Orotidine

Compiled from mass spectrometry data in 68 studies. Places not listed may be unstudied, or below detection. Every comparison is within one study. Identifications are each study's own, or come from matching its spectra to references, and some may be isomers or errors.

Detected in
  blood plasma (Homo sapiens) — 11 studies
  blood serum (Mus musculus) — 6 studies
  blood plasma (Mus musculus) — 4 studies
  blood serum (Homo sapiens) — 3 studies
  urine (Homo sapiens) — 3 studies
  cecal contents (Mus musculus) — 2 studies
  lung (Mus musculus) — 2 studies
  liver (Mus musculus) — 2 studies
  heart (Mus musculus) — 2 studies
  kidney (Mus musculus) — 2 studies
  right ventricle (Rattus norvegicus) — 2 studies
  MDCK cells (Canis lupus familiaris) — 1 study
  MCF-7 cells (Homo sapiens) — 1 study
  blood serum (Homo sapiens with Plasmodium falciparum) — 1 study
  liver (Homo sapiens) — 1 study
  feces (Homo sapiens) — 1 study
  HK-2 cells (Homo sapiens) — 1 study
  786-O cells (Homo sapiens) — 1 study
  786-M1A cells (Homo sapiens) — 1 study
  786-M2A cells (Homo sapiens) — 1 study
  neutrophils (Homo sapiens) — 1 study
  fallopian tube epithelial cells (Homo sapiens) — 1 study
  ovarian cancer cells (Homo sapiens) — 1 study
  left ventricle (Homo sapiens) — 1 study
  colorectal cancer cells (Homo sapiens) — 1 study
  cerebrospinal fluid (Homo sapiens) — 1 study
  skin-derived cells (Homo sapiens) — 1 study
  lymphoblastoid cells (Homo sapiens) — 1 study
  A549 cells (Homo sapiens) — 1 study
  SEM cells (Homo sapiens) — 1 study
  IMR-90 cells (Homo sapiens) — 1 study
  clear cell renal cell carcinoma (Homo sapiens) — 1 study
  kidney (Homo sapiens) — 1 study
  143B cells (Homo sapiens) — 1 study
  143B cells (Homo sapiens with Saccharomyces cerevisiae) — 1 study
  cecal contents (Mus musculus with Clostridioides difficile) — 1 study
  feces (Mus musculus) — 1 study
  kidney cortex (Mus musculus) — 1 study
  blood plasma (Mus musculus with Plasmodium chabaudi) — 1 study
  podocytes (Mus musculus) — 1 study
  CD4+ T cells (Mus musculus) — 1 study
  cecum (Mus musculus with Escherichia coli) — 1 study
  intestinal epithelial cells (Mus musculus) — 1 study
  kidney epithelial cells (Mus musculus) — 1 study
  spleen B cells (Mus musculus) — 1 study
  macrophages (Mus musculus) — 1 study
  cultured kidney cells (Mus musculus) — 1 study
  colon contents (Mus musculus) — 1 study
  colon mucosa (Mus musculus) — 1 study
  cortex (Mus musculus) — 1 study
  hippocampus (Mus musculus) — 1 study
  spleen (Mus musculus) — 1 study
  gastrocnemius muscle (Mus musculus) — 1 study
  small intestine (Mus musculus) — 1 study
  small cell lung cancer cells (Mus musculus) — 1 study
  colon (Mus musculus) — 1 study
  leaf (Nicotiana tabacum) — 1 study
  leaf (Nicotiana tabacum with Cucumber mosaic virus) — 1 study
  edible part (Ocimum basilicum) — 1 study
  infected red blood cells (Plasmodium falciparum with Homo sapiens) — 1 study
  edible part (Prunus persica) — 1 study
  hippocampus (Rattus norvegicus) — 1 study
  right atrium (Rattus norvegicus) — 1 study
  blood plasma (Rattus norvegicus) — 1 study
  adult female worms (Schistosoma mansoni) — 1 study
  feces (microbial community with Homo sapiens) — 1 study

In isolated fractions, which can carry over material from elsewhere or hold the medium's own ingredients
  heart interstitial fluid, interstitial fluid (Mus musculus) — 1 study
  kidney interstitial fluid, interstitial fluid (Mus musculus) — 1 study
  liver interstitial fluid, interstitial fluid (Mus musculus) — 1 study
  lung interstitial fluid, interstitial fluid (Mus musculus) — 1 study

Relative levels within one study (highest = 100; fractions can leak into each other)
  Mus musculus: lung 100, kidney 32, liver 31, heart 25
  Mus musculus: lung interstitial fluid interstitial fluid 100, kidney interstitial fluid interstitial fluid 85, heart interstitial fluid interstitial fluid 46, liver interstitial fluid interstitial fluid 45
  Homo sapiens: 786-O cells 100, 786-M1A cells 92, 786-M2A cells 58, HK-2 cells 18

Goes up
  786-M1A ccRCC cells vs HK2 renal epithelial cells, in human 786-M1A clear cell renal carcinoma metastatic cells cultured in Plasmax with 2.5% FBS vs human HK2 renal proximal tubule epithelial cells cultured in Plasmax with 2.5% FBS: 6.9× (n=12)
  786-M2A ccRCC cells vs HK2 renal epithelial cells, in human 786-M2A clear cell renal carcinoma metastatic cells cultured in Plasmax with 2.5% FBS vs human HK2 renal proximal tubule epithelial cells cultured in Plasmax with 2.5% FBS: 3.8× (n=12)
  786-O ccRCC cells vs HK2 renal epithelial cells, in human 786-O clear cell renal carcinoma cells cultured in Plasmax with 2.5% FBS vs human HK2 renal proximal tubule epithelial cells cultured in Plasmax with 2.5% FBS: 7× (n=12)
  A-485 vs DMSO, both with doxycycline, in human A549 lung cancer cells with doxycycline-inducible NRF2 shRNA and luciferase control: 2.1× (n=4)
  obesity without neuropathy vs lean controls, in blood plasma of obese adults vs blood plasma of lean adults without neuropathy: 1.5× (n=43)
  obese with neuropathy vs lean controls, in blood plasma of obese adults vs blood plasma of lean adults without neuropathy: 1.7× (n=43)
  amoxicillin vs vehicle, in luminal contents of the cecum of C57BL/6 mice: 8.9× (n=6)
  amoxicillin vs vehicle, in luminal contents of the colon of C57BL/6 mice: 7.8× (n=5)
  Ift88 knockout vs Ift88 rescue, in mouse Ift88-null kidney cells: 1.6× (n=6)
  indolmycin vs untreated, 68 h after drug administration (second cycle, 24 hpi), in P. falciparum 3D7-infected human erythrocyte cultures: 1.5× (n=3)
  Tug1 knockdown vs pLKO control, in differentiated mouse podocyte cell line cells: 1.6× (n=3)

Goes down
  high-dose glucagon vs placebo, both at 71 h of infusion, in blood plasma of healthy adults with overweight or obesity: 1.7× (n=10)
  Fbxo7 LacZ/LacZ mutant vs wild type, both activated for 48 h, in CD4+ T cells isolated from spleens of Fbxo7 LacZ mice and activated in culture with anti-CD3 and anti-CD28: 1.6× (n=6)
  30 h after C. difficile challenge vs before challenge, in cecal content of cefoperazone-treated adult C57BL/6 mice: 3.8× (n=7)
  week 4 vs week 1 after diagnosis, in stool of people with primary Clostridioides difficile infection: 3.5× (n=36)
  KPC tumor-bearing vs saline control, young mice, in gastrocnemius muscle of young (8-week-old) male mice: 2× (n=5)
  Dars2 knockout vs control, both Dars2 fl/fl mice given tamoxifen, in intestinal epithelial cells from the proximal small intestine of adult Dars2 fl/fl mice: 9.7× (n=8)
  Fh1 knockout vs Fh1 floxed, both with Cas9 only, in Fh1 floxed mouse kidney epithelial cells expressing Cas9: 2.4× (n=3)
  Fh1 knockout vs Fh1 floxed, both with Cas9 only, in Fh1 floxed mouse kidney epithelial cells expressing Cas9: 3.5× (n=3)
  Pgc1-alpha overexpression vs Tug1 knockdown alone, in differentiated mouse podocyte cell line cells: 1.7× (n=3)
  I3IN002 vs DMSO, in human SEM B-ALL leukemia cells: 2.2× (n=3)

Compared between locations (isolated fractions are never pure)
  lung vs heart, in Mus musculus: 4.2× higher (n=7)
  lung vs heart interstitial fluid, in Mus musculus interstitial fluid: 2.7× higher (n=8)